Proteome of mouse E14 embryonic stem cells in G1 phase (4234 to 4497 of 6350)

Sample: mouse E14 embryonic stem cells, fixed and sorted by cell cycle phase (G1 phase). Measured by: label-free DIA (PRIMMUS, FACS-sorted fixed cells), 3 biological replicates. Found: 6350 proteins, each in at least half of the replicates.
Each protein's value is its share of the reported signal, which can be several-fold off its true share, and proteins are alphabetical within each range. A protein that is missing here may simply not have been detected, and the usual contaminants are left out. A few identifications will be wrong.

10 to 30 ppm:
ATP-binding cassette sub-family B member 10, mitochondrial (Abcb10) [Q9JI39]; Multidrug resistance-associated protein 1 (Abcc1) [O35379]; Palmitoyl-protein thioesterase ABHD10, mitochondrial (Abhd10) [Q6PE15]; Abl interactor 2 (Abi2) [P62484]; BRISC complex subunit Abraxas 2 (Abraxas2) [Q3TCJ1]; Adhesion G protein-coupled receptor E5 (Adgre5) [Q9Z0M6]; Arf-GAP domain and FG repeat-containing protein 2 (Agfg2) [Q80WC7]; Protein argonaute-1 (Ago1) [Q8CJG1].
1-acyl-sn-glycerol-3-phosphate acyltransferase alpha (Agpat1) [O35083]; Putative adenosylhomocysteinase 3 (Ahcyl2) [Q68FL4]; A-kinase anchor protein 13 (Akap13) [E9Q394]; Alpha-methylacyl-CoA racemase (Amacr) [O09174]; Anaphase-promoting complex subunit 10 (Anapc10) [Q8K2H6]; Ankyrin repeat domain-containing protein 46 (Ankrd46) [Q8BTZ5]; tRNA endonuclease ANKZF1 (Ankzf1) [Q80UU1]; Aprataxin and PNK-like factor (Aplf) [Q9D842].
Amyloid beta precursor like protein 2 (Aplp2) [Q06335]; DCC-interacting protein 13-beta (Appl2) [Q8K3G9]; Cotranscriptional regulator ARB2A (Arb2a) [Q3TNH5]; Arfaptin-2 (Arfip2) [Q8K221]; ARL14 effector protein (Arl14ep) [Q8BIX3]; Isoaspartyl peptidase/L-asparaginase (Asrgl1) [Q8C0M9]; Polyamine-transporting ATPase 13A3 (Atp13a3) [Q5XF89]; Sarcoplasmic/endoplasmic reticulum calcium ATPase 3 (Atp2a3) [Q64518].
Calcium-transporting ATPase type 2C member 1 (Atp2c1) [Q80XR2]; ATP synthase mitochondrial F1 complex assembly factor 2 (Atpaf2) [Q91YY4]; Bcl-2-binding component 3 (Bbc3) [Q99ML1]; HMG box transcription factor BBX (Bbx) [Q8VBW5]; 2-oxoisovalerate dehydrogenase subunit beta, mitochondrial (Bckdhb) [Q6P3A8]; B-cell lymphoma 3 protein homolog (Bcl3) [Q9Z2F6]; Mitochondrial chaperone BCS1 (Bcs1l) [Q9CZP5]; Myc box-dependent-interacting protein 1 (Bin1) [O08539].
Biogenesis of lysosome-related organelles complex 1 subunit 4 (Bloc1s4) [Q8VED2]; Biorientation of chromosomes in cell division protein 1 (Bod1) [Q5SQY2]; Breast cancer type 2 susceptibility protein homolog (Brca2) [P97929]; Lys-63-specific deubiquitinase BRCC36 (Brcc3) [P46737]; Bromodomain-containing protein 7 (Brd7) [O88665]; Bromodomain-containing protein 9 (Brd9) [Q3UQU0]; CDK2-associated and cullin domain-containing protein 1 (Cacul1) [Q8R0X2]; Calpastatin (Cast) [P51125].
Cell division cycle-associated protein 2 (Cdca2) [Q14B71]; Cyclin-dependent kinase 13 (Cdk13) [Q69ZA1]; CDK5 regulatory subunit-associated protein 2 (Cdk5rap2) [Q8K389]; Centromere protein T (Cenpt) [Q3TJM4]; Cilia- and flagella-associated protein 36 (Cfap36) [Q8C6E0]; Cingulin (Cgn) [P59242]; MICOS complex subunit Mic25 (Chchd6) [Q91VN4]; Chromodomain-helicase-DNA-binding protein 2 (Chd2) [E9PZM4].
Charged multivesicular body protein 7 (Chmp7) [Q8R1T1]; Serine/threonine-protein kinase ICK (Cilk1) [Q9JKV2]; CAP-Gly domain-containing linker protein 1 (Clip1) [Q922J3]; Dual specificity protein kinase CLK3 (Clk3) [O35492]; Citramalyl-CoA lyase, mitochondrial (Clybl) [Q8R4N0]; Conserved oligomeric Golgi complex subunit 1 (Cog1) [Q9Z160]; Conserved oligomeric Golgi complex subunit 8 (Cog8) [Q9JJA2]; Collagen alpha-2(IV) chain (Col4a2) [P08122].
COMM domain-containing protein 6 (Commd6) [Q3V4B5]; COMM domain-containing protein 9 (Commd9) [Q8K2Q0]; Heme A synthase COX15 (Cox15) [Q8BJ03]; Cryptochrome-1 (Cry1) [P97784]; Death-associated protein kinase 3 (Dapk3) [O54784]; Dynactin subunit 5 (Dctn5) [Q9QZB9]; DCN1-like protein 1 (Dcun1d1) [Q9QZ73]; Triacylglycerol hydrolase DDHD2 (Ddhd2) [Q80Y98].
Protein diaphanous homolog 3 (Diaph3) [Q9Z207]; DIS3-like exonuclease 2 (Dis3l2) [Q8CI75]; Disks large-associated protein 4 (Dlgap4) [B1AZP2]; Doublesex- and mab-3-related transcription factor 1 (Dmrt1) [Q9QZ59]; Deoxynucleotidyltransferase terminal-interacting protein 1 (Dnttip1) [Q99LB0]; Protein DPCD (Dpcd) [Q8BPA8]; Diphthine methyl ester synthase (Dph5) [Q9CWQ0]; Dual specificity protein phosphatase 12 (Dusp12) [Q9D0T2].
Interferon-induced, double-stranded RNA-activated protein kinase (Eif2ak2) [Q03963]; Engulfment and cell motility protein 1 (Elmo1) [Q8BPU7]; Ectoderm-neural cortex protein 1 (Enc1) [O35709]; Ecto-NOX disulfide-thiol exchanger 1 (Enox1) [Q8BHR2]; Ectonucleotide pyrophosphatase/phosphodiesterase family member 3 (Enpp3) [Q6DYE8]; Ectonucleoside triphosphate diphosphohydrolase 6 (Entpd6) [Q3U0P5]; E1A-binding protein p400 (Ep400) [Q8CHI8]; Electron transfer flavoprotein-ubiquinone oxidoreductase, mitochondrial (Etfdh) [Q921G7].
Fas apoptotic inhibitory molecule 1 (Faim) [Q9WUD8]; Protein FAM118B (Fam118b) [Q8C569]; Protein FAM133B (Fam133b) [Q9CVI2]; Protein FAM241B (Fam241b) [Q9D882]; Fanconi anemia group A protein homolog (Fanca) [Q9JL70]; FAST kinase domain-containing protein 5, mitochondrial (Fastkd5) [Q7TMV3]; Ketosamine-3-kinase (Fn3krp) [Q8K274]; Protein farnesyltransferase subunit beta (Fntb) [Q8K2I1].
Frataxin, mitochondrial (Fxn) [O35943]; Fizzy-related protein homolog (Fzr1) [Q9R1K5]; UDP-glucose 4-epimerase (Gale) [Q8R059]; Growth/differentiation factor 3 (Gdf3) [Q07104]; Golgi-associated plant pathogenesis-related protein 1 (Glipr2) [Q9CYL5]; Golgin subfamily A member 7 (Golga7) [Q91W53]; Golgi phosphoprotein 3-like (Golph3l) [Q8R088]; Vasculin (Gpbp1) [Q6NXH3].
G-protein coupled receptor-associated sorting protein 1 (Gprasp1) [Q5U4C1]; Alanine aminotransferase 2 (Gpt2) [Q8BGT5]; G protein-coupled receptor kinase 6 (Grk6) [O70293]; Glycogen [starch] synthase, muscle (Gys1) [Q9Z1E4]; HCLS1-associated protein X-1 (Hax1) [O35387]; HEAT repeat-containing protein 5B (Heatr5b) [Q8C547]; Protein Hook homolog 2 (Hook2) [Q7TMK6]; Heat shock 70 kDa protein 13 (Hspa13) [Q8BM72].
Inhibitor of Bruton tyrosine kinase (Ibtk) [Q6ZPR6]; Phosphatidylinositol 3,4,5-trisphosphate 5-phosphatase 1 (Inpp5d) [Q9ES52]; Interferon regulatory factor 3 (Irf3) [P70671]; Interferon regulatory factor 9 (Irf9) [Q61179]; Isovaleryl-CoA dehydrogenase, mitochondrial (Ivd) [Q9JHI5]; Junctional adhesion molecule B (Jam2) [Q9JI59]; Histone acetyltransferase KAT6B (Kat6b) [Q8BRB7]; Histone acetyltransferase KAT8 (Kat8) [Q9D1P2].
Katanin p80 WD40 repeat-containing subunit B1 (Katnb1) [Q8BG40]; Lysine-specific demethylase 4A (Kdm4a) [Q8BW72]; Lysine-specific demethylase 5A (Kdm5a) [Q3UXZ9]; Uncharacterized protein KIAA2013 (Kiaa2013) [Q91X21]; Kinesin-like protein KIF7 (Kif7) [B7ZNG0]; Kelch-like protein 13 (Klhl13) [Q80TF4]; Ragulator complex protein LAMTOR2 (Lamtor2) [Q9JHS3]; Probable leucine--tRNA ligase, mitochondrial (Lars2) [Q8VDC0].
Leukocyte receptor cluster member 8 homolog (Leng8) [Q8CBY3]; Lipase maturation factor 2 (Lmf2) [Q8C3X8]; Leucine-rich repeat and calponin homology domain-containing protein 2 (Lrch2) [Q3UMG5]; Leucine-rich repeat flightless-interacting protein 2 (Lrrfip2) [Q91WK0]; m-AAA protease-interacting protein 1, mitochondrial (Maip1) [Q8BHE8]; Mitochondrial assembly of ribosomal large subunit protein 1 (Malsu1) [Q9CWV0]; Dual specificity mitogen-activated protein kinase kinase 7 (Map2k7) [Q8CE90]; MAP kinase-activated protein kinase 2 (Mapkapk2) [P49138].
MAP kinase-activated protein kinase 5 (Mapkapk5) [O54992]; E3 ubiquitin-protein ligase MARCHF5 (Marchf5) [Q3KNM2]; Protein MCM10 homolog (Mcm10) [Q0VBD2]; Mediator of RNA polymerase II transcription subunit 11 (Med11) [Q9D8C6]; Mediator of RNA polymerase II transcription subunit 18 (Med18) [Q9CZ82]; Mediator of RNA polymerase II transcription subunit 22 (Med22) [Q62276]; Mediator of RNA polymerase II transcription subunit 26 (Med26) [Q7TN02]; Mediator of RNA polymerase II transcription subunit 4 (Med4) [Q9CQA5].
N(6)-adenosine-methyltransferase non-catalytic subunit METTL14 (Mettl14) [Q3UIK4]; Molybdate-anion transporter (Mfsd5) [Q921Y4]; Molybdopterin synthase catalytic subunit (Mocs2) [Q9Z223]; 55 kDa erythrocyte membrane protein (Mpp1) [P70290]; MAGUK p55 subfamily member 7 (Mpp7) [Q8BVD5]; Large ribosomal subunit protein mL54 (Mrpl54) [Q9CPW3]; Small ribosomal subunit protein uS12m (Mrps12) [O35680]; Large ribosomal subunit protein mL66 (Mrps18a) [Q99N85].
Small ribosomal subunit protein mS33 (Mrps33) [Q9D2R8]; Transcription termination factor 4, mitochondrial (Mterf4) [Q8BVN4]; Phosphatidylinositol-3,5-bisphosphate 3-phosphatase MTMR3 (Mtmr3) [Q8K296]; NADH-ubiquinone oxidoreductase chain 5 (Mtnd5) [P03921]; E3 ubiquitin-protein ligase MYCBP2 (Mycbp2) [Q7TPH6]; Myosin light chain 1/3, skeletal muscle isoform (Myl1) [P05977]; Unconventional myosin-Va (Myo5a) [Q99104]; N-acetyl-D-glucosamine kinase (Nagk) [Q9QZ08].
Neutral cholesterol ester hydrolase 1 (Nceh1) [Q8BLF1]; Protein arginine methyltransferase NDUFAF7, mitochondrial (Ndufaf7) [Q9CWG8]; Nuclear envelope integral membrane protein 1 (Nemp1) [Q6ZQE4]; Transcriptional repressor NF-X1 (Nfx1) [B1AY10]; 5'-nucleotidase domain-containing protein 3 (Nt5dc3) [Q3UHB1]; Protein N-terminal asparagine amidohydrolase (Ntan1) [Q64311]; Prolyl 3-hydroxylase OGFOD1 (Ogfod1) [Q3U0K8]; Oxysterol-binding protein-related protein 1 (Osbpl1a) [Q91XL9].
Protein OSCP1 (Oscp1) [Q8BHW2]; Oligosaccharyltransferase complex subunit OSTC (Ostc) [Q78XF5]; Mitochondrial inner membrane protein OXA1L (Oxa1l) [Q8BGA9]; Serine/threonine-protein kinase PAK 1 (Pak1) [O88643]; Poly(rC)-binding protein 3 (Pcbp3) [P57722]; Propionyl-CoA carboxylase alpha chain, mitochondrial (Pcca) [Q91ZA3]; Phosphoenolpyruvate carboxykinase [GTP], mitochondrial (Pck2) [Q8BH04]; Choline-phosphate cytidylyltransferase B (Pcyt1b) [Q811Q9].
Programmed cell death protein 2-like (Pdcd2l) [Q8C5N5]; PDZ domain-containing protein 4 (Pdzd4) [Q9QY39]; Peroxisomal ATPase PEX1 (Pex1) [Q5BL07]; Peroxisomal membrane protein 11B (Pex11b) [Q9Z210]; PHD finger protein 14 (Phf14) [Q9D4H9]; PIN2/TERF1-interacting telomerase inhibitor 1 (Pinx1) [Q9CZX5]; Plakophilin-2 (Pkp2) [Q9CQ73]; Perilipin-2 (Plin2) [P43883].
Mismatch repair endonuclease PMS2 (Pms2) [P54279]; DNA-directed RNA polymerase II subunit GRINL1A (Polr2m) [Q6P6I6]; DNA-directed RNA polymerase III subunit RPC7 (Polr3g) [Q6NXY9]; DNA-directed RNA polymerase III subunit RPC8 (Polr3h) [Q9D2C6]; Protein-serine O-palmitoleoyltransferase porcupine (Porcn) [Q9JJJ7]; Peptidyl-prolyl cis-trans isomerase C (Ppic) [P30412]; PR domain zinc finger protein 10 (Prdm10) [Q3UTQ7]; Protein arginine N-methyltransferase 9 (Prmt9) [Q3U3W5].
Protein prune homolog 2 (Prune2) [Q52KR3]; Peroxiredoxin-like 2A (Prxl2a) [Q9CYH2]; Pseudouridylate synthase PUS7L (Pus7l) [Q8CE46]; tRNA pseudouridine synthase-like 1 (Pusl1) [A2ADA5]; Uncharacterized protein KIAA1143 homolog (Q8K039); Rab-3A-interacting protein (Rab3ip) [Q68EF0]; Rab GTPase-binding effector protein 1 (Rabep1) [O35551]; Guanine nucleotide exchange factor MSS4 (Rabif) [Q91X96].
Rab-like protein 3 (Rabl3) [Q9D4V7]; RalA-binding protein 1 (Ralbp1) [Q62172]; Ral GTPase-activating protein subunit alpha-1 (Ralgapa1) [Q6GYP7]; ATP-dependent DNA helicase Q1 (Recql) [Q9Z129]; Transcription factor p65 (Rela) [Q04207]; N-acylglucosamine 2-epimerase (Renbp) [P82343]; Retroelement silencing factor 1 (Resf1) [Q5DTW7]; RILP-like protein 1 (Rilpl1) [Q9JJC6].
E3 ubiquitin-protein ligase RNF10 (Rnf10) [Q3UIW5]; RNA-binding protein Ro60 (RO60) [O08848]; Rho-associated protein kinase 1 (Rock1) [P70335]; Ribonuclease P protein subunit p40 (Rpp40) [Q8R1F9]; Regulatory-associated protein of mTOR (Rptor) [Q8K4Q0]; Selenocysteine insertion sequence-binding protein 2 (Secisbp2) [Q3U1C4]; Protein sel-1 homolog 1 (Sel1l) [Q9Z2G6]; Selenide, water dikinase 2 (Sephs2) [P97364].
Histone-lysine N-methyltransferase SETD1B (Setd1b) [Q8CFT2]; Endophilin-B1 (Sh3glb1) [Q9JK48]; Shiftless antiviral inhibitor of ribosomal frameshifting protein homolog (Shfl) [Q8CAK3]; NAD-dependent protein deacylase sirtuin-6 (Sirt6) [P59941]; SKA complex subunit 3 (Ska3) [Q8C263]; Long-chain fatty acid transport protein 4 (Slc27a4) [Q91VE0]; SWI/SNF-related matrix-associated actin-dependent regulator of chromatin subfamily A-like protein 1 (Smarcal1) [Q8BJL0]; SWI/SNF complex subunit SMARCC2 (Smarcc2) [Q6PDG5].
Sorting nexin-30 (Snx30) [Q8CE50]; Sortilin-related receptor (Sorl1) [O88307]; Son of sevenless homolog 1 (Sos1) [Q62245]; Steroid receptor RNA activator 1 (Sra1) [Q80VJ2]; SLIT-ROBO Rho GTPase-activating protein 2 (Srgap2) [Q91Z67]; Sulfiredoxin-1 (Srxn1) [Q9D975]; STE20-related kinase adapter protein alpha (Strada) [Q3UUJ4]; Suppressor of fused homolog (Sufu) [Q9Z0P7].
Synaptojanin-1 (Synj1) [Q8CHC4]; TATA box-binding protein-associated factor RNA polymerase I subunit B (Taf1b) [P97358]; Transcription initiation factor TFIID subunit 4B (Taf4b) [G5E8Z2]; TBC1 domain family member 13 (Tbc1d13) [Q8R3D1]; TBC1 domain family member 23 (Tbc1d23) [Q8K0F1]; Telomeric repeat-binding factor 2-interacting protein 1 (Terf2ip) [Q91VL8]; Testis-expressed protein 15 (Tex15) [F8VPN2]; Testis-expressed protein 19.1 (Tex19.1) [Q99MV2].
Transcription factor CP2-like protein 1 (Tfcp2l1) [Q3UNW5]; Protein THEM6 (Them6) [Q80ZW2]; Serine/threonine-protein kinase tousled-like 1 (Tlk1) [Q8C0V0]; Transmembrane emp24 domain-containing protein 1 (Tmed1) [Q3V009]; Transmembrane protein 161A (Tmem161a) [Q8VCA6]; Transmembrane protein 41B (Tmem41b) [Q8K1A5]; Sigma intracellular receptor 2 (Tmem97) [Q8VD00]; Tropomodulin-2 (Tmod2) [Q9JKK7].
Torsin-1A (Tor1a) [Q9ER39]; Torsin-1B (Tor1b) [Q9ER41]; E3 ubiquitin-protein ligase TRIM47 (Trim47) [Q8C0E3]; Activating signal cointegrator 1 (Trip4) [Q9QXN3]; tRNA (adenine(37)-N6)-methyltransferase (Trmo) [Q562D6]; Tuberin (Tsc2) [Q61037]; Gamma-tubulin complex component 6 (Tubgcp6) [G5E8P0]; Dolichyl-diphosphooligosaccharide--protein glycosyltransferase subunit TUSC3 (Tusc3) [Q8BTV1].
Terminal uridylyltransferase 4 (Tut4) [B2RX14]; Ubiquitin-conjugating enzyme E2 H (Ube2h) [P62257]; Ufm1-specific protease 2 (Ufsp2) [Q99K23]; Vacuolar protein sorting-associated protein 33A (Vps33a) [Q9D2N9]; WD repeat-containing protein 37 (Wdr37) [Q8CBE3]; WD repeat-containing protein 44 (Wdr44) [Q6NVE8]; Wolframin (Wfs1) [P56695]; DNA repair protein XRCC4 (Xrcc4) [Q924T3].
YEATS domain-containing protein 2 (Yeats2) [Q3TUF7]; Zinc finger and BTB domain-containing protein 44 (Zbtb44) [Q8R0A2]; Zinc finger CCCH domain-containing protein 3 (Zc3h3) [Q8CHP0]; Zinc finger protein 62 (Zfp62) [Q8C827]; E3 ubiquitin-protein ligase ZFP91 (Zfp91) [Q62511]; Zinc finger protein 423 (Znf423) [Q80TS5]; Zinc finger protein 48 (Znf48) [Q3US17]; Zinc finger and SCAN domain containing protein 4C (Zscan4c) [Q80VJ6].